**SLC30A7 Zinc transporter 7, Homo sapiens (entries 1 to 265 of 531)**

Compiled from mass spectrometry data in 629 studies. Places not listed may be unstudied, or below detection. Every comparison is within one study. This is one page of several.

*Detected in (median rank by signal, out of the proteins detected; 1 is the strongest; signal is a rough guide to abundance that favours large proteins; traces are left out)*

- blood  #380 of 3400 (1 study)
- IMR-90 cells  #750 of 7500 (1 study)
- SK-MEL-2 cells  #720 of 6600 (1 study)
- hepatic stellate cells  #800 of 6400 (1 study)
- liver spheroids  #1100 of 5900 (1 study)
- LPS141 cells  #1300 of 6600 (1 study)
- liver sinusoidal endothelial cells  #1300 of 6800 (1 study)
- jejunal enteroids  #1400 of 6700 (1 study)
- intestinal organoid monolayers (Homo sapiens with microbial community)  #1400 of 6300 (1 study)
- mesenchymal stem cells  #1000 of 3000 (2 studies, 720 to 1300)
- NUGC-4 cells  #880 of 2300 (1 study)
- A431 cells  #1400 of 6200 (4 studies, 770 to 2000)
- placenta barrier model  #1600 of 7000 (1 study)
- DKFZ-BT66 cells  #1400 of 5700 (1 study)
- limbal epithelial stem cells  #1200 of 4100 (1 study)
- iPSC-derived astrocytes  #1600 of 6900 (2 studies, 1300 to 1900)
- patient-derived tumoroids  #1600 of 6600 (1 study)
- BLM cells  #1800 of 7700 (1 study)
- brain endothelial cells  #1800 of 8500 (1 study)
- liver endothelial cells  #1900 of 8400 (1 study)
- blood outgrowth endothelial cells  #1800 of 8300 (1 study)
- HFE145 cells  #1000 of 2400 (1 study)
- SaOS-2 cells  #1500 of 5400 (2 studies, 660 to 2300)
- skeletal muscle myotubes  #1200 of 3600 (1 study)
- prostate cancer organoids  #1700 of 7100 (1 study)
- CD4+ CAR-T cells  #1500 of 5100 (1 study)
- cardiac endothelial cells  #1900 of 8400 (1 study)
- OE33 cells  #1500 of 5500 (1 study)
- CHME3 cells  #1300 of 3800 (1 study)
- LX-2 cells  #1800 of 7300 (2 studies, 1400 to 2200)
- JHOC-5 cells  #1800 of 6900 (2 studies, 1300 to 2200)
- coronary artery endothelial cells  #1500 of 4800 (1 study)
- astrocytes  #1500 of 4800 (2 studies, 1200 to 1800)
- lung endothelial cells  #2000 of 8500 (1 study)
- CHLA-266 cells  #1200 of 2700 (1 study)
- iPSC-derived endothelial cells  #1800 of 6700 (1 study)
- CD8+ CAR-T cells  #1800 of 6400 (1 study)
- macrophages  #1400 of 3600 (2 studies, 630 to 2100)
- jejunal enterocytes  #1800 of 6200 (1 study)
- cytotrophoblast progenitor cells  #1200 of 2900 (1 study)
- HT-29 cells  #2100 of 8300 (4 studies, 1000 to 4000)
- exocrine pancreas  #1800 of 5800 (2 studies)
- kidney endothelial cells  #2200 of 8500 (1 study)
- LN-229 cells  #1300 of 2900 (1 study)
- CuFi-5 cells  #1500 of 3700 (1 study)
- monocyte-derived macrophages  #1800 of 5700 (7 studies, 1000 to 2400)
- OVCAR-8 cells  #1900 of 6000 (1 study)
- jejunal mucosa  #2000 of 6400 (1 study)
- BE(2)-C cells  #2100 of 7400 (1 study)
- cultured cancer cells  #2300 of 8300 (1 study)
- MEG-01 cells  #2100 of 7300 (2 studies, 2000 to 2200)
- HFF-1 cells (Homo sapiens with Human betaherpesvirus 5)  #1800 of 5100 (1 study)
- infected red blood cells (Plasmodium falciparum with Homo sapiens)  #1100 of 1900 (1 study)
- bladder cancer cell lines  #1800 of 4900 (1 study)
- THP-1 cells  #1700 of 4600 (8 studies, middle half 1300 to 2400)
- H1299 cells  #2200 of 7500 (2 studies, 1800 to 2700)
- umbilical vein endothelial cells  #1900 of 5600 (4 studies, 1100 to 3200)
- hepatocytes  #1700 of 4500 (5 studies, 1200 to 2800)
- prostate cancer cells  #2400 of 8400 (2 studies, 1800 to 2900)
- aortic endothelial cells  #2000 of 6100 (2 studies, 2000 to 2100)
- MFM223 and MDA-MB-231 cells  #2200 of 6900 (1 study)
- monocytes  #1400 of 2800 (1 study)
- glioblastoma cells  #2200 of 6800 (4 studies, 1100 to 4400)
- microglia  #2200 of 7200 (1 study)
- HUVEC-CS cells  #2000 of 5900 (1 study)
- liver metastasis  #2200 of 7000 (1 study)
- 451Lu cells  #1700 of 4000 (1 study)
- 143B cells  #1800 of 4500 (1 study)
- NCI-H838 cells  #1500 of 3100 (1 study)
- BPH1 cells  #1100 of 1600 (1 study)
- bile duct  #1800 of 4600 (1 study)
- A1847 cells  #1800 of 4400 (1 study)
- THP-1 macrophages  #1900 of 4900 (5 studies, 800 to 2800)
- MelJuso cells  #1600 of 3400 (1 study)
- pancreatic β-like cell spheroids  #1300 of 2400 (1 study)
- MKN45 cells  #1400 of 2400 (1 study)
- monocytes (Homo sapiens with Zika virus)  #1500 of 2800 (1 study)
- KURAMOCHI cells  #2000 of 5100 (1 study)
- astrocytes (Homo sapiens with Severe acute respiratory syndrome coronavirus 2)  #2100 of 5600 (1 study)
- astrocytes (Homo sapiens with Human immunodeficiency virus 1 with Severe acute respiratory syndrome coronavirus 2)  #2100 of 5600 (1 study)
- MDA-MB-468 cells  #2900 of 11000 (1 study)
- HepG2 cells  #2300 of 6400 (18 studies, middle half 2000 to 2700)
- HFF-1 cells  #2100 of 5400 (3 studies, 1800 to 3100)
- HEK293 Flp-In cells  #2600 of 8400 (1 study)
- brain microvascular endothelial cells  #2000 of 4900 (5 studies, 1500 to 2500)
- pericytes  #2300 of 6500 (1 study)
- U251 cells  #2100 of 5400 (3 studies, 1700 to 3500)
- thoracic aorta  #2400 of 6800 (1 study)
- gingival fibroblasts (Homo sapiens with Human alphaherpesvirus 1)  #2100 of 5200 (1 study)
- lung microvascular endothelial cells  #1900 of 4600 (1 study)
- NCI-H1975 cells  #2600 of 7900 (1 study)
- lung  #2700 of 8800 (3 studies, 2600 to 7300)
- EA.hy926 cells  #2600 of 7900 (2 studies, 2300 to 2800)
- HUVEC  #2400 of 6500 (5 studies, 1800 to 3100)
- iPSC-derived macrophages  #2300 of 6400 (2 studies, 1600 to 3100)
- CD4+ T cells  #2600 of 7700 (2 studies, 1400 to 3800)
- bone marrow mesenchymal progenitor cells  #1700 of 3500 (1 study)
- rectal cancer  #1900 of 4000 (1 study)
- SW1463 cells  #2800 of 8600 (1 study)
- SW1710 cells  #1500 of 2500 (1 study)
- pancreatic stroma  #2200 of 5300 (1 study)
- DU145 cells  #2400 of 6200 (2 studies, 2100 to 2600)
- HPAF-II cells  #1800 of 3400 (2 studies, 1300 to 2200)
- urothelial tumoroids  #1900 of 3800 (1 study)
- OVCAR-3 cells  #2800 of 8700 (2 studies, 2000 to 3700)
- bone marrow mesenchymal stromal cells  #2100 of 4800 (2 studies, 1100 to 3100)
- HMy2.C1R cells  #2700 of 7700 (1 study)
- glioblastoma primary cells  #1700 of 3200 (1 study)
- SCC-25 cells  #1700 of 3300 (1 study)
- DLD-1 cells  #2700 of 7800 (4 studies, 2400 to 3800)
- H4 neuroglioma cells  #1800 of 3500 (1 study)
- NUGC cells  #1500 of 2200 (1 study)
- CaOV3 cells  #2200 of 5000 (1 study)
- dermal fibroblasts  #2300 of 5700 (6 studies, 810 to 4100)
- RD cells  #2700 of 7700 (2 studies, 2500 to 3000)
- mature monocyte-derived dendritic cells (Homo sapiens with human herpesvirus 1)  #1900 of 3800 (1 study)
- Calu-3 cells  #2700 of 7400 (2 studies, 2100 to 3300)
- N/TERT-1 keratinocytes  #2600 of 6900 (1 study)
- embryonic stem cells  #2700 of 7200 (1 study)
- skin  #2200 of 4700 (3 studies, 1700 to 2600)
- HaCaT cells  #2900 of 8400 (3 studies, 960 to 5500)
- LNCaP cells  #2500 of 6300 (5 studies, 1400 to 3700)
- MDA-MB-231 cells  #2400 of 5700 (15 studies, middle half 1900 to 2800)
- amniotic fluid cells  #1700 of 2700 (1 study)
- osteoblasts  #2700 of 7100 (1 study)
- blood neutrophils  #1800 of 3100 (7 studies, 1100 to 2900)
- tumor pericytes  #2400 of 5600 (1 study)
- DAOY cells  #2500 of 5900 (2 studies, 1000 to 3900)
- pancreatic islets  #2500 of 5800 (2 studies, 2200 to 2700)
- A549 cells (Homo sapiens with Influenza A virus)  #3000 of 8600 (3 studies, 2300 to 4700)
- 3D bone model  #1900 of 3300 (1 study)
- monocyte-derived mature dendritic cells (Homo sapiens with Human alphaherpesvirus 1)  #2000 of 3900 (1 study)
- mature monocyte-derived dendritic cells (Homo sapiens with human herpesvirus 2)  #2000 of 3800 (1 study)
- glioblastoma stem cells  #1800 of 2900 (2 studies, 1500 to 2000)
- A375 cells  #2500 of 6100 (9 studies, middle half 1700 to 3000)
- MV4-11 cells  #2700 of 7000 (4 studies, 2500 to 3600)
- mature monocyte-derived dendritic cells  #2000 of 3800 (1 study)
- PC-3 cells  #2500 of 6000 (8 studies, middle half 2100 to 3500)
- olfactory mucosa  #1900 of 3300 (1 study)
- colorectal tumor  #3300 of 10000 (1 study)
- pancreas  #2600 of 6200 (3 studies, 1100 to 3500)
- urothelial tumor cells  #2000 of 3700 (1 study)
- endothelial colony forming cells  #3000 of 8300 (1 study)
- AC16 cells  #2700 of 6500 (2 studies, 2400 to 3000)
- SK-MEL-147 cells  #3000 of 8000 (1 study)
- SUM159PT cells  #2500 of 5500 (3 studies, 1800 to 4900)
- articular chondrocytes  #2800 of 7200 (1 study)
- Calu-3 cells (Homo sapiens with Severe acute respiratory syndrome coronavirus 2)  #2900 of 7400 (4 studies, 2000 to 4900)
- AML blasts  #2500 of 5800 (2 studies, 1800 to 3300)
- cervical squamous cell carcinoma cells  #2700 of 6300 (1 study)
- ECRF24 cells  #1900 of 3300 (1 study)
- skin fibroblasts  #2200 of 4400 (5 studies, 1200 to 5100)
- organotypic epidermis  #2800 of 6700 (1 study)
- lung tumor  #2600 of 5700 (4 studies, 2200 to 3400)
- intermediate monocytes  #2200 of 4100 (1 study)
- ES-2 cells  #2400 of 4800 (1 study)
- monocyte-derived mature dendritic cells  #2100 of 3900 (1 study)
- glioma stem cells  #2900 of 7000 (1 study)
- monocyte-derived mature dendritic cells (Homo sapiens with Human alphaherpesvirus 2)  #2100 of 3900 (1 study)
- Caco-2 cells  #2400 of 4900 (4 studies, 1400 to 4800)
- HEK293 cells  #2900 of 7000 (28 studies, middle half 2100 to 4100)
- bone marrow mesenchymal stem cells  #2900 of 7100 (1 study)
- Ishikawa cells  #2200 of 3900 (1 study)
- pericytes (Homo sapiens with Human immunodeficiency virus 1 with Severe acute respiratory syndrome coronavirus 2)  #2800 of 6500 (1 study)
- sperm  #2900 of 6800 (2 studies, 2500 to 3200)
- enteroids  #2800 of 6300 (1 study)
- HT-1080 cells  #2500 of 5000 (5 studies, 1600 to 3200)
- keratinocytes  #2200 of 4100 (4 studies, 1800 to 3300)
- iPSC-derived midbrain dopaminergic neurons  #2900 of 6800 (2 studies, 2700 to 3000)
- hepatocyte spheroids  #2100 of 3400 (2 studies, 2000 to 2100)
- transplanted colon organoids  #2400 of 4700 (1 study)
- induced hepatocytes  #2700 of 5900 (1 study)
- colon goblet cells  #2900 of 6800 (1 study)
- A549 cells  #3100 of 7400 (13 studies, middle half 2400 to 3800)
- colon  #2400 of 4400 (3 studies, 1800 to 4400)
- LS180 cells  #3700 of 11000 (1 study)
- AGS cells  #2600 of 5300 (3 studies, 2000 to 2900)
- NIH:OVCAR-3 cells  #2500 of 4900 (1 study)
- NB1 cells  #3300 of 8300 (2 studies, 3000 to 3500)
- meibomian gland carcinoma cells  #2200 of 3800 (1 study)
- skin organoid epidermis  #3000 of 7100 (1 study)
- melanoma  #3100 of 7300 (3 studies, 2700 to 4200)
- kidney tubular epithelial cells  #3500 of 9200 (1 study)
- iPSC-derived microglia  #2600 of 5000 (2 studies, 1300 to 3800)
- head and neck squamous cell carcinoma tumor  #3500 of 9200 (1 study)
- NCI-H660 cells  #3600 of 9500 (1 study)
- cholangiocytes  #3200 of 7500 (1 study)
- A2780 cells  #3100 of 7300 (3 studies, 2900 to 3800)
- Ewing sarcoma cells  #3100 of 7300 (1 study)
- PNT1A cells  #2700 of 5300 (1 study)
- peripheral blood AML blasts  #2700 of 5500 (1 study)
- ovarian tumor  #3200 of 7300 (3 studies, 2600 to 3400)
- giant cell tumor of bone cells  #3100 of 7000 (1 study)
- H226 cells  #2100 of 3100 (1 study)
- HPNE cells  #2600 of 4900 (1 study)
- kidney organoids  #2400 of 4200 (1 study)
- trophectoderm-like cells  #3400 of 8600 (1 study)
- liver  #2600 of 5000 (12 studies, middle half 2000 to 3100)
- U2OS cells  #3100 of 7100 (8 studies, middle half 2900 to 4400)
- Capan-2 cells  #2600 of 4900 (1 study)
- SK-HEP-1 cells  #2200 of 3600 (1 study)
- SK-OV-3 cells  #2600 of 4900 (2 studies, 2200 to 2900)
- breast tumor  #2800 of 5700 (2 studies, 2100 to 3500)
- NCI-H292 cells  #2900 of 6000 (1 study)
- exocrine pancreas parenchyma  #2900 of 5900 (1 study)
- T-REx-293 cells  #3500 of 8900 (1 study)
- iPSC-derived astrocytes (Homo sapiens with JC polyomavirus)  #3200 of 7600 (1 study)
- diffuse intrinsic pontine glioma cells  #2300 of 3800 (1 study)
- OVSAHO cells  #2700 of 5000 (1 study)
- MRC-5 cells  #2900 of 5900 (1 study)
- LS174T cells  #2900 of 6000 (1 study)
- hTERT RPE-1 cells  #3000 of 6100 (2 studies, 1700 to 4200)
- colorectal adenoma  #2700 of 5200 (2 studies, 1900 to 3600)
- oral squamous cell carcinoma  #2600 of 4600 (1 study)
- Hs 578T cells  #2900 of 5800 (1 study)
- peripheral blood leukemia cells  #2900 of 5600 (3 studies, 2800 to 3600)
- pancreatic duct-like organoids  #2500 of 4200 (1 study)
- OMM2.3 cells  #2200 of 3300 (1 study)
- MRC-5 cells (Homo sapiens with Simian adenovirus Y25 with Severe acute respiratory syndrome coronavirus 2)  #2900 of 5900 (1 study)
- T47D cells  #3100 of 6400 (2 studies, 1900 to 4200)
- THP-1 cells (Homo sapiens with Mycobacterium marinum)  #2100 of 3100 (1 study)
- pericytes (Homo sapiens with Severe acute respiratory syndrome coronavirus 2)  #3100 of 6500 (1 study)
- Flp-In 293 cells  #3400 of 7700 (1 study)
- HMEC-1 cells  #2200 of 3300 (1 study)
- MCF10A cells  #3300 of 7300 (4 studies, 2900 to 3500)
- DKFZ-BT40 cells  #2900 of 5600 (1 study)
- KM12SM cells  #3200 of 6700 (1 study)
- pheochromocytoma cells  #2300 of 3600 (1 study)
- SiHa cells (Homo sapiens with Human papillomavirus type 16)  #2400 of 3900 (1 study)
- HSMM-C3 cells  #2500 of 4100 (1 study)
- H441 cells  #3400 of 7600 (3 studies, 1700 to 3600)
- fibroblasts  #2700 of 4700 (3 studies, 1500 to 4000)
- PSN1 cells  #3700 of 8900 (1 study)
- Merkel cell carcinoma xenograft tumor (Homo sapiens with Mus musculus)  #4000 of 11000 (1 study)
- valve interstitial cells  #3400 of 7600 (1 study)
- Jurkat cells  #3500 of 7700 (5 studies, 2700 to 5700)
- RERF-LC-KJ cells  #2200 of 3300 (1 study)
- SK-MEL-28 cells  #3300 of 7000 (2 studies, 1900 to 4700)
- KGN cells  #2700 of 4600 (2 studies, 2500 to 2800)
- lung adenocarcinoma cells  #3300 of 7100 (2 studies, 3000 to 3600)
- midbrain organoids  #3100 of 6300 (1 study)
- MIA PaCa-2 cells  #3000 of 5700 (6 studies, 2000 to 4100)
- SU.86.86 cells  #3600 of 7900 (1 study)
- LGG275 astrocytoma cells  #2900 of 5300 (1 study)
- 22Rv1 cells  #2900 of 5200 (3 studies, 2000 to 3500)
- craniopharyngioma  #2400 of 3600 (1 study)
- T cells  #2800 of 4800 (4 studies, 1400 to 3300)
- urinary bladder  #2700 of 4600 (1 study)
- NCI-H2030 cells  #3000 of 5600 (2 studies, 2900 to 3200)
- A673 cells  #3100 of 5900 (2 studies, 2500 to 3800)
- kidney  #3300 of 6400 (1 study)
- blood platelets  #2600 of 4100 (1 study)
- neural stem cells  #3700 of 8400 (2 studies, 3400 to 4100)
- ERα-CALUX cells  #2800 of 4700 (1 study)
- osteosarcoma cells  #3500 of 7100 (1 study)
- A549 cells (Homo sapiens with Influenza B virus)  #3000 of 5300 (1 study)
- lymphoma cell lines  #3900 of 9100 (1 study)
- medulloblastoma tumor  #3800 of 8300 (1 study)
- HBEC3-KT cells  #2800 of 4600 (1 study)
- HCT116 cells  #3400 of 6700 (15 studies, middle half 3200 to 4100)
- HepAD38 cells  #2700 of 4400 (1 study)
- PEO1 cells  #3300 of 6300 (1 study)
- leukemic stem/progenitor cells  #3700 of 7800 (1 study)
- gastric cancer cell lines  #3600 of 7500 (1 study)
- endometrium  #2600 of 4000 (1 study)